## Daphnia magna EOG090X0APE (EOG090X0APE)

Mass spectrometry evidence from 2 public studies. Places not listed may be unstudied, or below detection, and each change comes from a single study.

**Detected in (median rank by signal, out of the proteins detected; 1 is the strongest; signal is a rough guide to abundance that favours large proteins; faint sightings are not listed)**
  whole body [no. 610 of 4400 (1 study)]
  gut [no. 850 of 5000 (1 study)]
  whole organism [no. 810 of 2300 (1 study)]